Mus musculus Kif1a (Kinesin-like protein KIF1A)

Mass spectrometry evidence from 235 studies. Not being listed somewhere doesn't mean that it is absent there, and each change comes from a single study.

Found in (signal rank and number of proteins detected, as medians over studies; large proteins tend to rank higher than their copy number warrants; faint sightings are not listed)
* lens fiber cells | #120 of 2300 (1 study)
* cortical neurons (Mus musculus with West Nile virus) | #350 of 4800 (1 study)
* cultured hippocampal neurons | #360 of 4400 (1 study)
* midbrain | #440 of 5100 (1 study)
* thalamus | #620 of 5200 (2 studies, 320 to 930)
* prefrontal cortex | #670 of 5600 (4 studies, 260 to 1000)
* medial prefrontal cortex | #490 of 2400 (1 study)
* frontal cortex | #750 of 5400 (2 studies, 430 to 1100)
* cortical neurons | #810 of 4900 (9 studies, middle half 460 to 1000)
* striatum | #870 of 5400 (8 studies, middle half 640 to 1100)
* cortical astrocytes | #960 of 6500 (1 study)
* ventral tegmental area | #690 of 3200 (1 study)
* corpus callosum | #870 of 5100 (2 studies, 840 to 900)
* neocortex | #920 of 5100 (1 study)
* hypothalamus | #910 of 5000 (8 studies, middle half 650 to 1500)
* hippocampal neurons | #1200 of 7300 (2 studies, 960 to 1300)
* brain | #900 of 4400 (40 studies, middle half 450 to 1200)
* cortex | #920 of 4200 (3 studies, 890 to 3000)
* hippocampus | #1000 of 4300 (42 studies, middle half 650 to 1300)
* neuroblastoma tumor | #1400 of 8200 (2 studies)
* cerebral cortex | #1100 of 4500 (15 studies, middle half 430 to 1400)
* brainstem | #1100 of 5000 (2 studies, 820 to 1400)
* lung tumor | #1000 of 4400 (1 study)
* spinal cord neural stem cells | #1200 of 5400 (1 study)
* mixed forebrain culture | #970 of 3300 (1 study)
* sciatic nerve | #1100 of 3900 (2 studies, 390 to 1700)
* cortico-hippocampal neurons | #1100 of 3800 (1 study)
* forebrain | #1300 of 4700 (2 studies, 1000 to 1500)
* dentate gyrus | #1100 of 3800 (2 studies, 1100 to 1200)
* neural retina | #1500 of 6200 (2 studies, 1200 to 1800)
* primary neurons | #1900 of 9200 (1 study)
* retinal progenitor cells | #1400 of 4700 (1 study)
* nucleus accumbens | #770 of 1500 (3 studies, 700 to 1000)
* late 1-cell embryo | #1400 of 5200 (2 studies, 990 to 1900)
* NSC-34 cells | #1600 of 6300 (1 study)
* olfactory bulb | #1200 of 3600 (3 studies, 1000 to 1700)
* spinal cord stem cell cultures | #1400 of 4900 (1 study)
* MII oocytes | #1600 of 5200 (2 studies, 1500 to 1600)
* spinal cord | #1200 of 3300 (5 studies, 920 to 1600)
* pancreatic islets | #1800 of 7200 (4 studies, 980 to 2100)
* muscle | #1300 of 3500 (1 study)
* late 2-cell embryo | #1600 of 5200 (2 studies, 1300 to 1900)
* hepatocytes | #1600 of 4900 (2 studies, 940 to 2300)
* embryonic cerebral cortex | #1800 of 6200 (2 studies)
* Purkinje cells | #1200 of 2600 (1 study)
* cerebellum | #1400 of 3600 (11 studies, middle half 1100 to 1500)
* neural stem cells | #1500 of 4000 (3 studies, 1400 to 3700)
* hippocampal slice culture | #1000 of 1800 (1 study)
* ventral mesencephalon | #950 of 1500 (1 study)
* medial forebrain bundle | #970 of 1500 (1 study)
* calvarial osteoblasts | #1800 of 4800 (1 study)
* caudate putamen | #1000 of 1500 (1 study)
* embryo head | #2400 of 7400 (1 study)
* colon | #2200 of 6000 (4 studies, 1400 to 6000)
* immortalized bone marrow-derived macrophages | #1600 of 3200 (2 studies, 1500 to 1600)
* hippocampal CA pyramidal cell layer | #1700 of 3800 (1 study)
* retina | #1900 of 4500 (9 studies, middle half 1400 to 2100)
* forebrain excitatory neurons | #2000 of 4700 (1 study)
* ovary | #2600 of 7900 (1 study)
* C2C12 cells | #2500 of 7200 (1 study)
* embryonic fibroblasts | #2400 of 6700 (5 studies, 1600 to 5600)
* gastruloids | #2300 of 5500 (1 study)
* inhibitory forebrain neurons | #1900 of 3800 (1 study)
* pericytes | #2300 of 5000 (1 study)
* dentate gyrus granule cell layer | #2000 of 3700 (1 study)
* N9 microglia | #2700 of 6300 (1 study)
* MIN6 cells | #3200 of 8300 (1 study)
* cortical cultures | #2300 of 4200 (1 study)
* brain endothelial cells | #3300 of 7200 (1 study)
* NIH-3T3 cells | #3000 of 5700 (1 study)
* cortical cultures (Mus musculus with Human alphaherpesvirus 1) | #2600 of 4100 (1 study)
* astrocytes | #3500 of 6800 (2 studies, 1900 to 5100)
* circle of Willis | #2700 of 4000 (1 study)
* embryonic stem cells | #3200 of 4900 (3 studies, 2800 to 4500)
* thoracic aorta | #4300 of 7900 (1 study)
* cardiac outflow tract | #3900 of 6200 (1 study)
* blood progenitor cells | #4800 of 8300 (1 study)
* pluripotent stem cells | #4600 of 7000 (1 study)
* lung | #4700 of 7000 (3 studies, 1800 to 4800)
* stomach | #4900 of 7100 (1 study)

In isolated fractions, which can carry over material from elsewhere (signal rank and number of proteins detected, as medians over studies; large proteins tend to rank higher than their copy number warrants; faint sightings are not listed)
* cerebral cortex, synaptoneurosomes | #310 of 8600 (1 study)
* spinal cord, insoluble fraction | #380 of 3800 (1 study)
* brain, synaptoneurosomes | #610 of 4300 (1 study)
* hippocampus, FACS-sorted mossy fiber synaptosomes | #570 of 2400 (1 study)
* brain and spinal cord, myelin | #820 of 4400 (1 study)
* brain, synaptic vesicles | #760 of 3100 (1 study)
* striatum, synaptosomes | #1200 of 7800 (1 study)
* hippocampus, synaptosomes | #970 of 5000 (3 studies, 740 to 2100)
* hippocampus, cytosol | #1200 of 7800 (1 study)
* cerebral cortex, cytosol | #1300 of 8200 (1 study)
* cerebral cortex, synaptosomes | #1200 of 6400 (2 studies, 770 to 1700)
* brain, membranes | #1100 of 3900 (1 study)

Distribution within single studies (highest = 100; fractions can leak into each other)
* brain 100, kidney 20, liver 19
* late 1-cell embryo 100, 4-cell embryo 76, late 2-cell embryo 72, morula 69, down to blastocyst 41
* brain 100, liver 27, kidney 23
* brain 100, kidney 22, skeletal muscle 20, spleen 19, down to subcutaneous white adipose tissue 14
* fractions of neural stem cells: cytosol 100, whole 62, nucleus 43

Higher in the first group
* 72 h of epiblast-like cell induction vs untreated — mouse embryonic stem cells (E14TG2a) differentiated towards epiblast-like cells — 15-fold (n=4)
* epiblast-like cells (48 h differentiation) vs naive embryonic stem cells, both wild type — epiblast-like cells differentiated for 48 h from mouse J1 embryonic stem cells vs naive mouse J1 embryonic stem cells cultured in 2i/LIF — 2.4-fold (n=3)
* 48 h vs 0 h — mouse embryonic stem cell-derived gastruloids — 2.2-fold (n=3)
* 72 h vs 0 h — mouse embryonic stem cell-derived gastruloids — 4.1-fold (n=3)
* late 1-cell embryo vs MII oocyte — mouse oocytes and preimplantation embryos — 1.7-fold (n=3)
* advanced NASH (fibrotic) vs normal — liver of mice — 3-fold (n=8)

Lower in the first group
* GATA-2 -77 enhancer mutant vs wild type — FACS-sorted blood progenitor cells from mice — 2.7-fold (n=3)
* 2i + LIF medium vs serum + LIF medium — 46C mouse embryonic stem cells — 3.2-fold (n=2)
* Sindbis-eGFP vector (72 h) vs PBS injection — organotypic hippocampal slice cultures from C57BL/6 mouse pups — 2.9-fold (n=6)
* postnatal day 5 vs day 2 — oocytes isolated from mouse ovaries — 1.7-fold (n=6)
* siRNA knockdown vs negative control siRNA — cultured NG2-positive pericytes from mouse skin — 1.6-fold (n=3)

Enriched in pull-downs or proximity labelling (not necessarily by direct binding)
* Myc-BirA*-TRIM67 deltaRING pull-down vs Myc-BirA* alone — streptavidin pull-downs of biotinylated proteins from cultured mouse embryonic cortical neurons — 16-fold (n=2)
* APEX2 labeling vs APEX2-negative control — streptavidin pull-downs from medial forebrain bundle of adult mice with APEX2 expressed in dopaminergic neurons — quantified only in MFB APEX2 (n=4)
* wild-type Cplx4 peptide pull-down vs SNARE-binding-deficient mutant Cplx4 peptide pull-down — Cplx4 peptide affinity purifications from detergent extracts of adult mouse retina — 2.3-fold (n=6, technical repeats)
* APEX2 labeling vs APEX2-negative control — streptavidin pull-downs from ventral midbrain of adult mice with APEX2 expressed in dopaminergic neurons — quantified only in VM APEX2 (n=4)

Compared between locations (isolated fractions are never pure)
* isolated brain endothelial cells vs full brain tissue — Mus musculus — 100-fold lower (n=4)
* kidney vs brain — Mus musculus — 5.1-fold lower (n=2)
* kidney vs brain — Mus musculus — 4.5-fold lower (n=2)
* liver vs brain — Mus musculus — 5.4-fold lower (n=2)
* liver vs brain — Mus musculus — 3.8-fold lower (n=2)
* nucleus vs cytosol — mouse neural stem cells — 2.3-fold lower (n=4)

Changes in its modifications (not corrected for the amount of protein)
* S1342 phosphorylation (P33173): 72 h of epiblast-like cell induction vs untreated — mouse embryonic stem cells (E14TG2a) differentiated towards epiblast-like cells — quantified only in 72 h (n=4)
* S1533 phosphorylation (P33173): 72 h of epiblast-like cell induction vs untreated — mouse embryonic stem cells (E14TG2a) differentiated towards epiblast-like cells — quantified only in 72 h (n=4)
* S1537 phosphorylation (P33173): TrkC D240A;D242A knock-in vs wild type — cortex of 4-6 week-old mice — 2.1-fold lower (n=4)
* S1537 phosphorylation (P33173): 72 h of epiblast-like cell induction vs untreated — mouse embryonic stem cells (E14TG2a) differentiated towards epiblast-like cells — quantified only in 72 h (n=4)
* S411 phosphorylation (P33173): MEK inhibitor vs DMSO — mouse Ba/F3 pro-B cells expressing JAK2 V617F — quantified only in DMSO (n=4)
* S416 phosphorylation (P33173): TrkC D240A;D242A knock-in vs wild type — cortex of 4-6 week-old mice — 1.3-fold lower (n=4)
* S912 phosphorylation (P33173): pilocarpine-induced status epilepticus vs mock treatment, both 4 h after, diazepam given to both — hippocampus of adult male C57BL/6N mice — 1.8-fold higher (n=4)
* S912 phosphorylation (P33173): pilocarpine-induced status epilepticus vs mock treatment, both 24 h after, diazepam given to both — hippocampus of adult male C57BL/6N mice — 1.5-fold higher (n=4)
* S937 phosphorylation (P33173): norepinephrine (30 min) vs untreated — isolated pancreatic islets of mice — 1.3-fold lower (n=3)
* S946 phosphorylation (UID801): 0.1 Gy X-rays vs unirradiated, 0.5 h after irradiation — mouse IB10 embryonic stem cells — 1.8-fold lower (n=6)
* T1551 phosphorylation (P33173): pilocarpine-induced status epilepticus vs mock treatment, both 4 h after, diazepam given to both — hippocampus of adult male C57BL/6N mice — 2-fold lower (n=4)